## Mus musculus Gpr143, G-protein coupled receptor 143

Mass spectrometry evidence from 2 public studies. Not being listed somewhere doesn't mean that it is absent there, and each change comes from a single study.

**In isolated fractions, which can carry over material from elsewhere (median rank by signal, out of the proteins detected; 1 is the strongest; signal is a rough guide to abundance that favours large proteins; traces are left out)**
- B16-F1R2 cells, extracellular vesicles	#430 of 1500 (1 study)
- B16-F1 cells, extracellular vesicles	#430 of 1500 (1 study)

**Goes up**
- primary B cells from mouse lymph nodes | activated vs naive | quantified only in Activated control (n=3)